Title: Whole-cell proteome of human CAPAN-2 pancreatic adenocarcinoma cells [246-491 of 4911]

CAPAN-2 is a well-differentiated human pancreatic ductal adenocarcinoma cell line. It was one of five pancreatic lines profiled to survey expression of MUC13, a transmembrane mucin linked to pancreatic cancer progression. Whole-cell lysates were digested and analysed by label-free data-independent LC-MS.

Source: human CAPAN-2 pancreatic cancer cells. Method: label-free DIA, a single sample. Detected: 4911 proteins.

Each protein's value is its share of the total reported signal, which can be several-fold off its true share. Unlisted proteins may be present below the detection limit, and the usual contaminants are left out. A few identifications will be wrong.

gene	accession	name	abundance (%)
SLC25A3	Q00325	Solute carrier family 25 member 3	0.061
TXN	P10599	Thioredoxin	0.061
ANXA5	P08758	Annexin A5	0.06
PARP1	P09874	Poly [ADP-ribose] polymerase 1	0.06
PRDX3	P30048	Thioredoxin-dependent peroxide reductase, mitochondrial	0.06
CTNND1	O60716	Catenin delta-1	0.06
HNRNPUL2	Q1KMD3	Heterogeneous nuclear ribonucleoprotein U-like protein 2	0.06
CCT4	P50991	T-complex protein 1 subunit delta	0.059
MDH1	P40925	Malate dehydrogenase, cytoplasmic	0.059
TRIM28	Q13263	Transcription intermediary factor 1-beta	0.059
SEPTIN9	Q9UHD8	Septin-9	0.059
GPI	P06744	Glucose-6-phosphate isomerase	0.059
AHCY	P23526	Adenosylhomocysteinase	0.058
SET	Q01105	Protein SET	0.058
PGAM1	P18669	Phosphoglycerate mutase 1	0.057
LRPPRC	P42704	Leucine-rich PPR motif-containing protein, mitochondrial	0.057
DDOST	P39656	Dolichyl-diphosphooligosaccharide--protein glycosyltransferase 48 kDa subunit	0.057
TXNRD1	Q16881	Thioredoxin reductase 1, cytoplasmic	0.056
RCN1	Q15293	Reticulocalbin-1	0.056
RPL12	P30050	Large ribosomal subunit protein uL11	0.056
RPLP0	P05388	Large ribosomal subunit protein uL10	0.056
RRBP1	Q9P2E9	Ribosome-binding protein 1	0.054
FKBP4	Q02790	Peptidyl-prolyl cis-trans isomerase FKBP4	0.054
CAPZB	P47756	F-actin-capping protein subunit beta	0.054
PPA2	Q9H2U2	Inorganic pyrophosphatase 2, mitochondrial	0.054
ARHGDIA	P52565	Rho GDP-dissociation inhibitor 1	0.054
DHX15	O43143	ATP-dependent RNA helicase DHX15	0.054
CSTB	P04080	Cystatin-B	0.053
S100A10	P60903	Protein S100-A10	0.053
IARS1	P41252	Isoleucine--tRNA ligase, cytoplasmic	0.053
H2AC18	Q6FI13	Histone H2A type 2-A	0.053
RPN2	P04844	Dolichyl-diphosphooligosaccharide--protein glycosyltransferase subunit 2	0.053
TCP1	P17987	T-complex protein 1 subunit alpha	0.053
ATIC	P31939	Bifunctional purine biosynthesis protein ATIC	0.053
RPL5	P46777	Large ribosomal subunit protein uL18	0.052
RPS20	P60866	Small ribosomal subunit protein uS10	0.052
PSME2	Q9UL46	Proteasome activator complex subunit 2	0.052
CTSB	P07858	Cathepsin B	0.052
TLN1	Q9Y490	Talin-1	0.052
COPB1	P53618	Coatomer subunit beta	0.052
TUBB	P07437	Tubulin beta chain	0.051
B2M	P61769	Beta-2-microglobulin	0.051
COPB2	P35606	Coatomer subunit beta'	0.051
TRAP1	Q12931	Heat shock protein 75 kDa, mitochondrial	0.051
DBI	P07108	Acyl-CoA-binding protein	0.051
MIF	P14174	Macrophage migration inhibitory factor	0.05
VDAC3	Q9Y277	Non-selective voltage-gated ion channel VDAC3	0.05
RHOA	P61586	Transforming protein RhoA	0.05
RPL13	P26373	Large ribosomal subunit protein eL13	0.05
GSTO1	P78417	Glutathione S-transferase omega-1	0.05
SRSF1	Q07955	Serine/arginine-rich splicing factor 1	0.049
INPP4B	O15327	Inositol polyphosphate 4-phosphatase type II	0.049
KARS1	Q15046	Lysine--tRNA ligase	0.048
SHMT2	P34897	Serine hydroxymethyltransferase, mitochondrial	0.048
EPB41L1	Q9H4G0	Band 4.1-like protein 1	0.048
AP2B1	P63010	AP-2 complex subunit beta	0.048
EIF3A	Q14152	Eukaryotic translation initiation factor 3 subunit A	0.048
PTGES3	Q15185	Prostaglandin E synthase 3	0.048
SFN	P31947	14-3-3 protein sigma	0.048
RPL18A	Q02543	Large ribosomal subunit protein eL20	0.047
POR	P16435	NADPH--cytochrome P450 reductase	0.047
RPL10A	P62906	Large ribosomal subunit protein uL1	0.047
SLC25A24	Q6NUK1	Mitochondrial adenyl nucleotide antiporter SLC25A24	0.047
MGST1	P10620	Microsomal glutathione S-transferase 1	0.047
ERO1A	Q96HE7	ERO1-like protein alpha	0.047
PTMA	P06454	Prothymosin alpha	0.047
RARS1	P54136	Arginine--tRNA ligase, cytoplasmic	0.046
HINT1	P49773	Adenosine 5'-monophosphoramidase HINT1	0.046
EPS8	Q12929	Epidermal growth factor receptor kinase substrate 8	0.046
OGDH	Q02218	2-oxoglutarate dehydrogenase complex component E1	0.046
PSMA1	P25786	Proteasome subunit alpha type-1	0.045
RAB14	P61106	Ras-related protein Rab-14	0.045
DDB1	Q16531	DNA damage-binding protein 1	0.045
SNRNP200	O75643	U5 small nuclear ribonucleoprotein 200 kDa helicase	0.045
PPA1	Q15181	Inorganic pyrophosphatase	0.045
GFPT1	Q06210	Glutamine--fructose-6-phosphate aminotransferase [isomerizing] 1	0.044
RPL18	Q07020	Large ribosomal subunit protein eL18	0.044
RPS15A	P62244	Small ribosomal subunit protein uS8	0.044
CCT6A	P40227	T-complex protein 1 subunit zeta	0.044
SUPT16H	Q9Y5B9	FACT complex subunit SPT16	0.044
UQCRC2	P22695	Cytochrome b-c1 complex subunit 2, mitochondrial	0.044
RAB2A	P61019	Ras-related protein Rab-2A	0.044
EIF4A1	P60842	Eukaryotic initiation factor 4A-I	0.044
COPG1	Q9Y678	Coatomer subunit gamma-1	0.044
SERPINB5	P36952	Serpin B5	0.044
H2AZ1	P0C0S5	Histone H2A.Z	0.044
ETFA	P13804	Electron transfer flavoprotein subunit alpha, mitochondrial	0.044
ARPC2	O15144	Actin-related protein 2/3 complex subunit 2	0.043
PPP1CA	P62136	Serine/threonine-protein phosphatase PP1-alpha catalytic subunit	0.043
ECH1	Q13011	Delta(3,5)-Delta(2,4)-dienoyl-CoA isomerase, mitochondrial	0.043
DSP	P15924	Desmoplakin	0.043
DLAT	P10515	Dihydrolipoyllysine-residue acetyltransferase component of pyruvate dehydrogenase complex, mitochondrial	0.043
RPL17	P18621	Large ribosomal subunit protein uL22	0.043
PLS3	P13797	Plastin-3	0.043
EIF2S3	P41091	Eukaryotic translation initiation factor 2 subunit 3	0.043
SSB	P05455	Lupus La protein	0.043
PRPF8	Q6P2Q9	Pre-mRNA-processing-splicing factor 8	0.043
DLST	P36957	Dihydrolipoyllysine-residue succinyltransferase component of 2-oxoglutarate dehydrogenase complex, mitochondrial	0.043
DDX5	P17844	Probable ATP-dependent RNA helicase DDX5	0.042
RPL8	P62917	Large ribosomal subunit protein uL2	0.042
FUBP1	Q96AE4	Far upstream element-binding protein 1	0.042
TPD52L2	O43399	Tumor protein D54	0.042
RCC1	P18754	Regulator of chromosome condensation	0.042
CAPNS1	P04632	Calpain small subunit 1	0.042
MAT2A	P31153	S-adenosylmethionine synthase isoform type-2	0.042
ARCN1	P48444	Coatomer subunit delta	0.042
SERBP1	Q8NC51	SERPINE1 mRNA-binding protein 1	0.042
ITGAV	P06756	Integrin alpha-V	0.041
CSE1L	P55060	Exportin-2	0.041
TPM2	P07951	Tropomyosin beta chain	0.041
PDCD6IP	Q8WUM4	Programmed cell death 6-interacting protein	0.041
CCT5	P48643	T-complex protein 1 subunit epsilon	0.041
IDH2	P48735	Isocitrate dehydrogenase [NADP], mitochondrial	0.041
PSMA6	P60900	Proteasome subunit alpha type-6	0.041
ASPH	Q12797	Aspartyl/asparaginyl beta-hydroxylase	0.041
GSTK1	Q9Y2Q3	Glutathione S-transferase kappa 1	0.041
HP1BP3	Q5SSJ5	Heterochromatin protein 1-binding protein 3	0.041
SERPINH1	P50454	Serpin H1	0.041
ATP5F1C	P36542	ATP synthase F(1) complex subunit gamma, mitochondrial	0.041
LMAN1	P49257	Protein ERGIC-53	0.041
PYGB	P11216	Glycogen phosphorylase, brain form	0.04
RPS5	P46782	Small ribosomal subunit protein uS7	0.04
RPL11	P62913	Large ribosomal subunit protein uL5	0.04
ACTR3	P61158	Actin-related protein 3	0.04
HSD17B4	P51659	Peroxisomal multifunctional enzyme type 2	0.04
TES	Q9UGI8	Testin	0.039
RPL27	P61353	Large ribosomal subunit protein eL27	0.039
PSMA3	P25788	Proteasome subunit alpha type-3	0.039
SLC25A5	P05141	ADP/ATP translocase 2	0.039
RPL24	P83731	Large ribosomal subunit protein eL24	0.039
CAPZA1	P52907	F-actin-capping protein subunit alpha-1	0.039
ATP5PB	P24539	ATP synthase peripheral stalk subunit b, mitochondrial	0.039
SF3B3	Q15393	Splicing factor 3B subunit 3	0.039
CYB5B	O43169	Cytochrome b5 type B	0.038
IMPDH2	P12268	Inosine-5'-monophosphate dehydrogenase 2	0.038
PLIN3	O60664	Perilipin-3	0.038
DIAPH1	O60610	Protein diaphanous homolog 1	0.038
KPNB1	Q14974	Importin subunit beta-1	0.038
RPS10	P46783	Small ribosomal subunit protein eS10	0.038
DSTN	P60981	Destrin	0.038
CCT7	Q99832	T-complex protein 1 subunit eta	0.038
TOP1	P11387	DNA topoisomerase 1	0.038
PGLS	O95336	6-phosphogluconolactonase	0.038
ACLY	P53396	ATP-citrate synthase	0.037
STT3A	P46977	Dolichyl-diphosphooligosaccharide--protein glycosyltransferase subunit STT3A	0.037
PSAP	P07602	Prosaposin	0.037
CAB39	Q9Y376	Calcium-binding protein 39	0.037
EEF1B2	P24534	Elongation factor 1-beta	0.037
PDLIM5	Q96HC4	PDZ and LIM domain protein 5	0.037
PHGDH	O43175	D-3-phosphoglycerate dehydrogenase	0.037
LCN2	P80188	Neutrophil gelatinase-associated lipocalin	0.037
WARS1	P23381	Tryptophan--tRNA ligase, cytoplasmic	0.037
PSMA7	O14818	Proteasome subunit alpha type-7	0.037
ARPC1B	O15143	Actin-related protein 2/3 complex subunit 1B	0.037
ITPR3	Q14573	Inositol 1,4,5-trisphosphate-gated calcium channel ITPR3	0.037
RPL9	P32969	Large ribosomal subunit protein uL6	0.037
PPP2R1A	P30153	Serine/threonine-protein phosphatase 2A 65 kDa regulatory subunit A alpha isoform	0.037
EIF3B	P55884	Eukaryotic translation initiation factor 3 subunit B	0.037
ATP5PO	P48047	ATP synthase peripheral stalk subunit OSCP, mitochondrial	0.037
HADH	Q16836	Hydroxyacyl-coenzyme A dehydrogenase, mitochondrial	0.037
NT5E	P21589	5'-nucleotidase	0.037
ETFB	P38117	Electron transfer flavoprotein subunit beta	0.036
ARPC4	P59998	Actin-related protein 2/3 complex subunit 4	0.036
TAF15	Q92804	TATA-binding protein-associated factor 2N	0.036
ALYREF	Q86V81	THO complex subunit 4	0.036
PAICS	P22234	Bifunctional phosphoribosylaminoimidazole carboxylase/phosphoribosylaminoimidazole succinocarboxamide synthetase	0.036
CAPN2	P17655	Calpain-2 catalytic subunit	0.036
SF3B1	O75533	Splicing factor 3B subunit 1	0.036
RPL35A	P18077	Large ribosomal subunit protein eL33	0.036
YBX1	P67809	Y-box-binding protein 1	0.036
KIF5B	P33176	Kinesin-1 heavy chain	0.036
ACO2	Q99798	Aconitate hydratase, mitochondrial	0.036
TPR	P12270	Nucleoprotein TPR	0.035
SF3B2	Q13435	Splicing factor 3B subunit 2	0.035
LARS1	Q9P2J5	Leucine--tRNA ligase, cytoplasmic	0.035
RCC2	Q9P258	Protein RCC2	0.035
AKR1B1	P15121	Aldo-keto reductase family 1 member B1	0.035
BCAP31	P51572	B-cell receptor-associated protein 31	0.035
HNRNPA0	Q13151	Heterogeneous nuclear ribonucleoprotein A0	0.035
NNT	Q13423	NAD(P) transhydrogenase, mitochondrial	0.035
SRSF7	Q16629	Serine/arginine-rich splicing factor 7	0.035
IARS2	Q9NSE4	Isoleucine--tRNA ligase, mitochondrial	0.035
RPL23A	P62750	Large ribosomal subunit protein uL23	0.035
ERAP2	Q6P179	Endoplasmic reticulum aminopeptidase 2	0.034
GTF2I	P78347	General transcription factor II-I	0.034
SSBP1	Q04837	Single-stranded DNA-binding protein, mitochondrial	0.034
RPL30	P62888	Large ribosomal subunit protein eL30	0.034
NOP56	O00567	Nucleolar protein 56	0.034
DPYSL2	Q16555	Dihydropyrimidinase-related protein 2	0.034
PSMD2	Q13200	26S proteasome non-ATPase regulatory subunit 2	0.034
GCN1	Q92616	Stalled ribosome sensor GCN1	0.034
RPS24	P62847	Small ribosomal subunit protein eS24	0.034
KHDRBS1	Q07666	KH domain-containing, RNA-binding, signal transduction-associated protein 1	0.034
RUVBL2	Q9Y230	RuvB-like 2	0.034
SNRPB	P14678	Small nuclear ribonucleoprotein-associated proteins B and B'	0.033
UBE2I	P63279	SUMO-conjugating enzyme UBC9	0.033
LMO7	Q8WWI1	LIM domain only protein 7	0.033
UGGT1	Q9NYU2	UDP-glucose:glycoprotein glucosyltransferase 1	0.033
SEPTIN7	Q16181	Septin-7	0.033
UBA6	A0AVT1	Ubiquitin-like modifier-activating enzyme 6	0.033
ERP44	Q9BS26	Endoplasmic reticulum resident protein 44	0.033
TRIM4	Q9C037	E3 ubiquitin-protein ligase TRIM4	0.033
CYB5R3	P00387	NADH-cytochrome b5 reductase 3	0.033
CDC42	P60953	Cell division control protein 42 homolog	0.033
RPL34	P49207	Large ribosomal subunit protein eL34	0.033
LAMP1	P11279	Lysosome-associated membrane glycoprotein 1	0.033
PSAT1	Q9Y617	Phosphoserine aminotransferase	0.033
NUDC	Q9Y266	Nuclear migration protein nudC	0.033
RUVBL1	Q9Y265	RuvB-like 1	0.033
MYL9	P24844	Myosin regulatory light polypeptide 9	0.033
AGR2	O95994	Anterior gradient protein 2 homolog	0.033
EIF2S2	P20042	Eukaryotic translation initiation factor 2 subunit 2	0.032
DYNLL2	Q96FJ2	Dynein light chain 2, cytoplasmic	0.032
LUC7L2	Q9Y383	Putative RNA-binding protein Luc7-like 2	0.032
EIF4G1	Q04637	Eukaryotic translation initiation factor 4 gamma 1	0.032
EIF3C	Q99613	Eukaryotic translation initiation factor 3 subunit C	0.032
GALE	Q14376	UDP-glucose 4-epimerase	0.032
HSD17B10	Q99714	3-hydroxyacyl-CoA dehydrogenase type-2	0.032
ANXA7	P20073	Annexin A7	0.032
HEXB	P07686	Beta-hexosaminidase subunit beta	0.032
SFXN1	Q9H9B4	Sideroflexin-1	0.032
PSMD1	Q99460	26S proteasome non-ATPase regulatory subunit 1	0.032
RPS14	P62263	Small ribosomal subunit protein uS11	0.032
EIF4H	Q15056	Eukaryotic translation initiation factor 4H	0.032
RPL28	P46779	Large ribosomal subunit protein eL28	0.032
RPL23	P62829	Large ribosomal subunit protein uL14	0.032
ECHS1	P30084	Enoyl-CoA hydratase, mitochondrial	0.031
RTN4	Q9NQC3	Reticulon-4	0.031
GDA	Q9Y2T3	Guanine deaminase	0.031
SEPTIN2	Q15019	Septin-2	0.031
APEX1	P27695	DNA repair nuclease/redox regulator APEX1	0.031
SDHA	P31040	Succinate dehydrogenase [ubiquinone] flavoprotein subunit, mitochondrial	0.031
ABHD14B	Q96IU4	Putative protein-lysine deacylase ABHD14B	0.031
RAB10	P61026	Ras-related protein Rab-10	0.031
GART	P22102	Trifunctional purine biosynthetic protein adenosine-3	0.031
CAND1	Q86VP6	Cullin-associated NEDD8-dissociated protein 1	0.031
UQCRC1	P31930	Cytochrome b-c1 complex subunit 1, mitochondrial	0.031
KHSRP	Q92945	Far upstream element-binding protein 2	0.031
RPS6	P62753	Small ribosomal subunit protein eS6	0.031
HDLBP	Q00341	Vigilin	0.031
GNAI2	P04899	Guanine nucleotide-binding protein G(i) subunit alpha-2	0.031
CYCS	P99999	Cytochrome c	0.031
HIBADH	P31937	3-hydroxyisobutyrate dehydrogenase, mitochondrial	0.031
MAPK1	P28482	Mitogen-activated protein kinase 1	0.03
TMSB10	P63313	Thymosin beta-10	0.03
DSG2	Q14126	Desmoglein-2	0.03